== L3MBTL2, Lethal(3)malignant brain tumor-like protein 2 in Homo sapiens [Q969R5] ==

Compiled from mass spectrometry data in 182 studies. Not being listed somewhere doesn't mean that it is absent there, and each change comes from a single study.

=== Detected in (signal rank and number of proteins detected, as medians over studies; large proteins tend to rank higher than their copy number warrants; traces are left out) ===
• blastocyst  #970 of 5800 (1 study)
• Flp-In T-REx 293 cells  #2000 of 8300 (1 study)
• A549-ACE2 cells (Homo sapiens with Severe acute respiratory syndrome coronavirus 2)  #2000 of 5700 (1 study)
• D283 Med cells  #2900 of 9600 (1 study)
• Merkel cell carcinoma xenograft tumor (Homo sapiens with Mus musculus)  #3300 of 11000 (1 study)
• HEK293 Flp-In cells  #3000 of 8400 (1 study)
• CD4+ T cells  #3000 of 7700 (1 study)
• BE(2)-C cells  #3100 of 7400 (1 study)
• embryoid bodies  #3600 of 9500 (1 study)
• MFM223 and MDA-MB-231 cells  #3100 of 6900 (1 study)
• HEK293T cells  #3600 of 7700 (10 studies, middle half 3400 to 4200)
• OCI-Ly1 cells  #3800 of 7900 (1 study)
• umbilical vein endothelial cells  #3500 of 6700 (1 study)
• iPSC-derived cardiac cells  #3500 of 6800 (1 study)
• Jurkat cells  #3800 of 7700 (5 studies, 960 to 4800)
• SW620 cells  #3600 of 6500 (1 study)
• SNU-C5 cells (Homo sapiens with Escherichia coli)  #4200 of 9100 (1 study)
• Kasumi-1 cells  #3500 of 5900 (1 study)
• THP-1 cells  #3500 of 6100 (3 studies, 1600 to 4300)
• SNU-C5 cells  #4000 of 8000 (1 study)
• HAP1 cells  #4200 of 8600 (3 studies, 2500 to 5200)
• hESC-derived organoids  #3900 of 7200 (1 study)
• embryonic stem cells  #3900 of 7200 (5 studies, 3000 to 4100)
• MM.1S cells  #3800 of 7000 (3 studies, 2700 to 4800)
• Ishikawa cells  #3800 of 6800 (1 study)
• OCI-AML3 cells  #3600 of 6000 (1 study)
• iPSC-derived myoblasts  #3500 of 5700 (1 study)
• MCF7 cells  #4300 of 8600 (3 studies, 4200 to 4300)
• 293T cells  #4000 of 7600 (1 study)
• 293T cells (Homo sapiens with Severe acute respiratory syndrome coronavirus 2)  #4100 of 7600 (1 study)
• Huh7 cells (Homo sapiens with Severe acute respiratory syndrome coronavirus 2)  #4100 of 7600 (1 study)
• CD34+ hematopoietic stem/progenitor cells  #3900 of 7000 (1 study)
• ML-2 cells  #3600 of 5800 (1 study)
• HT-29 cells  #4200 of 7500 (1 study)
• N/TERT-1 keratinocytes  #4000 of 6900 (1 study)
• SH-SY5Y cells  #4400 of 8400 (6 studies, 3300 to 5500)
• induced pluripotent stem cells  #4300 of 8000 (7 studies, 4000 to 5400)
• UT-7 cells  #3700 of 5900 (1 study)
• MM6 cells  #3800 of 5900 (1 study)
• Huh7 cells (Homo sapiens with MERS coronavirus)  #4100 of 6900 (1 study)
• cultured cancer cells  #4500 of 8300 (1 study)
• SEM cells  #4500 of 8100 (1 study)
• iPSC-derived cardiomyocytes  #5200 of 11000 (1 study)
• neural progenitor cells  #4300 of 7500 (2 studies, 3600 to 5100)
• trophectoderm-like cells  #4700 of 8600 (1 study)
• Huh7 cells  #4400 of 7600 (5 studies, 4100 to 5800)
• MOLT-4 cells  #4000 of 6100 (1 study)
• NB4 cells  #4000 of 6000 (1 study)
• PL-21 cells  #3900 of 5700 (1 study)
• EOL-1 cells  #4000 of 5900 (1 study)
• KM12C cells  #4300 of 6800 (1 study)
• RS4;11 cells  #4000 of 5800 (1 study)
• MDA-MB-468 cells  #5400 of 11000 (1 study)
• NCI-H1975 cells  #4700 of 7900 (1 study)
• KBM-7 cells  #4600 of 7500 (1 study)
• BT-20 cells  #4700 of 8100 (1 study)
• RC-K8 cells  #4600 of 7800 (1 study)
• HEK293 cells  #4600 of 7700 (15 studies, middle half 4300 to 4800)
• cancer cell lines  #4300 of 6600 (1 study)
• HT-1080 cells  #4800 of 8200 (1 study)
• fibroblasts  #4600 of 7600 (1 study)
• A549 cells (Homo sapiens with Influenza A virus)  #4900 of 8600 (1 study)
• LS1034 cells  #4700 of 7900 (1 study)
• U937 cells  #4600 of 7300 (1 study)
• EBC-1 cells  #4500 of 7100 (1 study)
• OPM-2 cells  #4900 of 8100 (1 study)
• U2OS cells  #4800 of 8000 (3 studies, 3500 to 6600)
• GP2d cells  #4400 of 6700 (1 study)
• foreskin fibroblasts  #5100 of 9000 (1 study)
• A549 cells  #5000 of 8500 (2 studies, 3900 to 6200)
• LP-1 cells  #4900 of 8100 (1 study)
• K562 cells  #4700 of 7500 (7 studies, 3000 to 5700)
• A431 cells  #4900 of 8000 (2 studies, 4400 to 5500)
• NCI-H929 cells  #5100 of 8500 (1 study)
• TEX cells  #4600 of 6800 (1 study)
• A375 cells  #5300 of 9000 (1 study)
• HCT116 cells  #5200 of 8500 (6 studies, 4100 to 6600)
• HepG2 cells  #5100 of 8300 (2 studies, 4900 to 5400)
• skin tumor  #4500 of 6500 (1 study)
• NCI-H1568 cells  #4800 of 7200 (1 study)
• KM12 cells  #4700 of 6700 (1 study)
• MIA PaCa-2 cells  #5100 of 7800 (2 studies, 4800 to 5300)
• SW480 cells  #4800 of 6900 (1 study)
• 1321N1 cells  #6000 of 11000 (1 study)
• JJN-3 cells  #5300 of 8400 (1 study)
• BLM cells  #5100 of 7700 (1 study)
• QBI-293 cells  #4900 of 7000 (1 study)
• 22Rv1 cells  #5000 of 7300 (1 study)
• SK-MEL-2 cells  #5300 of 8000 (1 study)
• T-REx-293 cells  #5600 of 8900 (1 study)
• LS180 cells  #6200 of 11000 (1 study)
• NALM-6 cells  #5400 of 8100 (1 study)
• prostate cancer cells  #5900 of 9600 (1 study)
• NCI-H2030 cells  #5400 of 7900 (1 study)
• Flp-In 293 cells  #5300 of 7700 (1 study)
• medulloblastoma  #5600 of 8200 (1 study)
• LPS141 cells  #5600 of 8200 (1 study)
• SK-MEL-28 cells  #6500 of 11000 (1 study)
• SK-MEL-147 cells  #5600 of 8000 (1 study)
• NCI-H660 cells  #6100 of 9500 (1 study)
• medulloblastoma tumor  #5700 of 8300 (1 study)
• LNCaP cells  #5900 of 8800 (1 study)
• PC-3 cells  #6000 of 9000 (1 study)
• MDA-MB-231 cells  #6300 of 9500 (2 studies, 6100 to 6500)
• iPSC-derived macrophages  #6300 of 9100 (1 study)

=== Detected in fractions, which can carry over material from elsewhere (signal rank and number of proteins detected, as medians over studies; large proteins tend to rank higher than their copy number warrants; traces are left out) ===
• HEK293 cells, chromatin  #1000 of 4500 (1 study)
• Huh7 cells, nucleus  #1100 of 4200 (1 study)

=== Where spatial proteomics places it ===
• nucleus  NCI-H1975 cells, NCI-H2009 cells, NCI-H727 cells, HEK293 cells
• nucleus, including speckles  HCC827 cells, MCF7 cells, NCI-H322 cells

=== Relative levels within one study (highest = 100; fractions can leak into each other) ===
• HCC1599 cells 100, MDA-MB-468 cells 78, BT-549 cells 65, SUM185PE cells 63, down to MDA-MB-453 cells 46
• embryonic stem cells 100, embryoid bodies 82, foreskin fibroblasts 56
• MM1 cells 100, THP-1 cells 53, OCI-AML3 cells 53, SIG-M5 cells 53, down to ME-1 cells 19
• fractions of neural stem cells: nucleus 100, whole 21, cytosol 14

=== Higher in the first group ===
• human HEK293T cells; chronic heat stress 39 °C for 1 day vs 37 °C, wild type: 1.7× (n=3)
• human HEK293T cells; cPDS vs untreated: 1.5× (n=5)
• human HFFF-TERT fibroblasts; MG132 (from 2 h after infection) vs no MG132, in vaccinia virus infection at 12 h: 1.4× (n=3)
• early-stage non-small cell lung cancer tumours; large cell neuroendocrine carcinoma vs adenocarcinoma: 1.3× (n=10)
• human U1 promonocytic cells latently infected with HIV-1; DON vs untreated: 1.6× (n=3)
• human U1 promonocytic cells latently infected with HIV-1; DON plus prostratin vs untreated: 1.8× (n=3)

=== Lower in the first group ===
• human A375 melanoma cells; gemcitabine (20 nM, 24 h) vs untreated: 1.5× (n=3)
• human A375 melanoma cells; CR-1-31-B (10 nM, 36 h) vs DMSO: 1.9× (n=4)
• human A431 epidermoid carcinoma cells; gefitinib (48 h) vs untreated, both with control siRNA: 1.5× (n=3)
• human A549 lung adenocarcinoma cells; bleomycin (60 ug/mL, 72 h) vs DMSO control: 1.7× (n=5)
• cultured human cells; covalent PIN1 inhibitor CL41 vs DMSO: 1.5× (n=2)
• cultured human cells; covalent PIN1 inhibitor CL71 vs DMSO: 1.5× (n=2)
• human HEK293 cells; FLAG-UPF3A overexpression vs wild type: quantified only in wild type (n=4)
• human HEK293T cells; chronic heat stress 39 °C for 4 days vs 37 °C, Hsp90β knockout: 1.6× (n=3)
• CD34-positive hematopoietic stem cells from mobilized peripheral blood of healthy donors, expanded in vitro; 14 days on 2D polystyrene vs day 0: 2.5× (n=4)
• CD34-positive hematopoietic stem cells from mobilized peripheral blood of healthy donors, expanded in vitro; 14 days on 3D PDMS scaffolds vs day 0: 2.8× (n=4)
• NP-40-insoluble fraction of human IMR90 lung fibroblasts; replicative senescent vs proliferative, both ATP-supplemented: 1.6× (n=4)
• proliferative early-passage human IMR90 lung fibroblasts; Inflachromene (5 days) vs untreated: 1.6× (n=3)
• proliferative early-passage human IMR90 lung fibroblasts; serum starvation (0.01% FBS, 1 day) vs complete medium: 1.6× (n=3)
• human hiPSC-derived Ngn2-induced neurons vs human hiPSCs; Ngn2-induced neurons (18 days) vs hiPSCs: 2.8× (n=2)
• H9 human embryonic stem cells differentiating into induced neurons by NGN2 induction; day 2 vs day 0 of neuronal differentiation: 1.4× (n=2)
• H9 human embryonic stem cells differentiating into induced neurons by NGN2 induction; day 4 vs day 0 of neuronal differentiation: 1.5× (n=2)
• H9 human embryonic stem cells differentiating into induced neurons by NGN2 induction; day 6 vs day 0 of neuronal differentiation: 1.5× (n=2)
• H9 human embryonic stem cells differentiating into induced neurons by NGN2 induction; day 8 vs day 0 of neuronal differentiation: 1.6× (n=2); this study has 2 more such comparisons
• human iPSC-derived cells carrying doxycycline-inducible NGN2, cultured feeder-free; day 7 of neuronal induction vs undifferentiated iPSCs: quantified only in iPSC (n=3)
• human iPSC-derived cells carrying doxycycline-inducible NGN2, cultured feeder-free; day 14 of neuronal induction vs undifferentiated iPSCs: quantified only in iPSC (n=3)
• human induced pluripotent stem cells differentiated into keratinocytes in culture; day 17 of differentiation vs day 0: 1.9× (n=5)
• human KOLF2.1J iPSCs differentiated into neurons in culture; day 7 of neuronal differentiation vs undifferentiated iPSCs: 1.5× (n=5)
• human KOLF2.1J iPSCs differentiated into neurons in culture; day 10 of neuronal differentiation vs undifferentiated iPSCs: 2.6× (n=5)
• human KOLF2.1J iPSCs differentiated into neurons in culture; day 14 of neuronal differentiation vs undifferentiated iPSCs: 2.8× (n=5)
• human KOLF2.1J iPSCs differentiated into neurons in culture; day 21 of neuronal differentiation vs undifferentiated iPSCs: 3.6× (n=5)
• human KOLF2.1J iPSCs differentiated into neurons in culture; day 28 of neuronal differentiation vs undifferentiated iPSCs: 5.2× (n=5)
• human Ff-I01 iPSCs differentiated into hepatocyte-like cells in 2D culture; day 13 of differentiation vs day 0 iPSCs: 1.8× (n=3)
• human Ff-I01 iPSCs differentiated into hepatocyte-like cells in 2D culture; day 17 of differentiation vs day 0 iPSCs: 2.5× (n=2)
• human Ff-I01 iPSCs differentiated into hepatocyte-like cells in 2D culture; day 21 of differentiation vs day 0 iPSCs: 3.9× (n=3)
• human LNCaP cells grown in charcoal-stripped serum medium; 10 nM R1881 vs ethanol vehicle: 2× (n=3)
• human LUHMES cells differentiated towards neurons in culture; day 15 of differentiation vs day 0, wild type: 1.9× (n=3)
• human MM.1S multiple myeloma cells; E14 (1 µM, 18 h) vs DMSO: 1.5× (n=4)
• human OMM2.5 uveal melanoma cells expressing Cas9 with a doxycycline-inducible CDS2 sgRNA; doxycycline-induced CDS2 knockout vs DMSO vehicle: 1.5× (n=3)
• human PC3 cells; compound T (48 h) vs DMSO: 1.5× (n=3)
• human ReNcell neural stem cells differentiated into neurons; day 3 vs day 0 of neuronal induction, 2D culture: 1.8× (n=2)
• human ReNcell neural stem cells differentiated into neurons; day 8 vs day 0 of neuronal induction, 2D culture: 2× (n=2)
• human ReNcell neural stem cells differentiated into neurons; day 18 vs day 0 of neuronal induction, 2D culture: 2.1× (n=2)
• human ReNcell neural stem cells differentiated into neurons; day 3 vs day 0 of neuronal induction, 3D culture: 1.5× (n=2)
• human SH-SY5Y neuroblastoma cells; differentiation for 10 days vs undifferentiated, wild type: 2.3× (n=3)
• human SW1222 colorectal cancer cells; acidic pH 6.4 vs pH 7.4, both in hypoxia: 1.8× (n=3)
• human U251 glioblastoma cells under continuous temozolomide treatment; temozolomide for 6 days vs untreated: quantified only in Day 0 (n=5)
• tissue-engineered human veins; reconditioning with whole blood vs decellularized: 1.8× (n=15)
• human VL-17A cells (HepG2 derivative overexpressing alcohol dehydrogenase and CYP2E1); 100 mM ethanol for 48 h vs untreated: 1.7× (n=5)

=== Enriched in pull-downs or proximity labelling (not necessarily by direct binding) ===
• anti-FLAG pull-downs from human AC16 cardiomyocytes; FLAG-PLIN5 pull-down vs FLAG-β-Gal pull-down: quantified only in PLIN5 wt IP (n=3)
• anti-FLAG pull-downs from human AC16 cardiomyocytes; FLAG-PLIN5(Δ461-463) pull-down vs FLAG-β-Gal pull-down: quantified only in PLIN5 Δ461-463 IP (n=3)
• co-immunoprecipitates from transfected human cells; IL-12alpha co-IP vs empty vector, both UV-irradiated: 2.3× (n=3)
• co-immunoprecipitates from transfected human cells; IL-23alpha co-IP vs empty vector, both UV-irradiated: 3.2× (n=3)
• anti-RING1B pull-downs from human fibroblasts vs anti-IgG pull-downs from human fibroblasts; RING1B pull-down vs IgG control, cycling cells: quantified only in Cycling RING1B (n=3)
• anti-RING1B pull-downs from human fibroblasts vs anti-IgG pull-downs from human fibroblasts; RING1B pull-down vs IgG control, quiescent cells: quantified only in Quiescent RING1B (n=3)
• streptavidin pull-downs of BioID-labelled proteins from human Flp-In T-REx 293 cells; PIH1D1 BioID vs EGFP BioID, starvation: quantified only in PIH1D1 starved (n=3)
• streptavidin pull-downs of biotinylated proteins from human HAP1 cells; TurboID-PARP7 pull-down vs parental cells without TurboID: quantified only in TurboID-PARP7 (n=3)
• anti-FLAG pull-downs from human HAP1 cells; HDAC1-FLAG pull-down vs control pull-down: quantified only in HDAC1-FLAG (n=3)
• streptavidin pull-downs from human HEK293T cells transiently expressing BirA* fusion proteins; HDAC1-BirA* pull-down vs BirA*-NLS: 15× (n=3)
• streptavidin pull-downs from human HEK293T cells transiently expressing BirA* fusion proteins; BirA*-CoREST1 pull-down vs BirA*-NLS: 2.4× (n=3)
• streptavidin pull-downs of biotinylated proteins from human HEK293T cells expressing miniTurbo fusions; MAFG miniTurbo pull-down (DMSO) vs NLS-miniTurbo control: quantified only in MAFG DMSO (n=2)
• streptavidin pull-downs of biotinylated proteins from human HEK293T cells expressing miniTurbo fusions; ZNF746 miniTurbo pull-down (DMSO) vs NLS-miniTurbo control: 3× (n=3)
• DNA-bait pull-downs from extracts of human acute leukemia cells; wild-type consensus motif bait vs mutated consensus motif bait: quantified only in consensus wild-type (n=4)
• human NCI-H69 small cell lung cancer cells; EZH2 ProtA-TurboID vs IgG control, after DMSO: 2.5× (n=3)
• RIME pull-downs from human OCI-Ly7 lymphoma cells; anti-PCGF6 pull-down vs rabbit IgG, DMSO-treated cells: quantified only in PCGF6 DMSO (n=4)
• streptavidin pull-downs of biotinylated proteins from human RKO cells expressing TurboID-TRIM52 vs streptavidin pull-downs of biotinylated proteins from human RKO cells expressing TurboID-EGFP; TurboID-TRIM52 pull-down vs TurboID-EGFP pull-down, both untreated: 4.6× (n=3)
• immunoprecipitates from human U2OS cells; anti-SUMO2/3 IP vs control IgG IP, in wild-type cells: quantified only in WT SUMO2/3 IP (n=3)
• immunoprecipitates from human U2OS cells; anti-SUMO2/3 IP vs control IgG IP, in SENP3 knockout cells: quantified only in KO SUMO2/3 IP (n=3)
• RIME chromatin pull-downs from human VCaP cells; SUMO2/3 pull-down vs IgG control pull-down, vehicle-treated: quantified only in SUMO DMSO vehicle (n=3)

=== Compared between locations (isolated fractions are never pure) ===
• Homo sapiens CD4+ T cells; nucleus vs cytosol, resting cells: 7.3× higher (n=3)
• Homo sapiens; foreskin fibroblasts vs H9 embryonic stem cells: 1.6× lower (n=3)
• Homo sapiens; foreskin fibroblasts vs HS980 embryonic stem cells: 1.7× lower (n=3)
• Homo sapiens HEK293F cells; nuclear fraction vs cytoplasmic fraction: quantified only in nucleus input (n=4)
• human neural stem cells; nucleus vs whole cell input: 4× higher (n=4)
• human neural stem cells; nucleus vs cytosol: 6.4× higher (n=4)

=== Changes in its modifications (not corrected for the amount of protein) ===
• S304 phosphorylation (Q969R5): human WM239a melanoma cells stably expressing BRAF V600E; trametinib (1 µM, 2 h) vs DMSO: 49× lower (n=4)
• S304 phosphorylation (Q969R5): human WM239a melanoma cells stably transfected with empty vector; 100 nM trametinib (2 h) vs DMSO: 44× lower (n=4)
• S661 phosphorylation (Q969R5): human BL-2 Burkitt lymphoma cells; 30 min anti-IgM stimulation vs unstimulated, both with DMSO solvent: 1.4× higher (n=2)
• S67 phosphorylation (Q969R5): human cardiac myocytes (HCM) in culture; 10% serum (10 min) vs untreated: 6.8× lower (n=4)
• S67 phosphorylation (Q969R5): human OVCAR5 ovarian cancer cells; cisplatin for 24 h vs untreated, V5-CT45 cells: 2.5× higher (n=4)
• S67 phosphorylation (Q969R5): human SW-480 colorectal adenocarcinoma cells; LB-100 (4 µM, 12 h) vs untreated: 1.6× lower (n=4)
• S683 phosphorylation (Q969R5): human OVCAR5 ovarian cancer cells; cisplatin for 24 h vs untreated, V5 control cells: 1.8× lower (n=4)
• S683 phosphorylation (Q969R5): human pluripotent stem cells differentiating into cerebral organoids; 8 days vs 0 min of differentiation: 1.3× lower (n=4)
• S688 phosphorylation (Q969R5): human OVCAR5 ovarian cancer cells; cisplatin for 24 h vs untreated, V5-CT45 cells: 2.8× higher (n=4)
• S688 phosphorylation (Q969R5): human SW-480 colorectal adenocarcinoma cells; LB-100 (4 µM, 12 h) vs untreated: 1.5× lower (n=4)
• S689 phosphorylation (Q969R5): human pluripotent stem cells differentiating into cerebral organoids; 4 days vs 0 min of differentiation: 1.3× higher (n=4)
• S689 phosphorylation (Q969R5): human SW-480 colorectal adenocarcinoma cells; LB-100 (4 µM, 12 h) vs untreated: 1.7× lower (n=4)
• S85 phosphorylation (Q969R5): human BT-474 cells; 10% serum (10 min) vs untreated: 14× higher (n=4)
• T76 phosphorylation (Q969R5): human DLD-1 cells; 10% serum (10 min) vs untreated: 1.7× higher (n=4)
• T76 phosphorylation (Q969R5): human OVCAR5 ovarian cancer cells; cisplatin for 24 h vs untreated, V5-CT45 cells: 4× higher (n=4)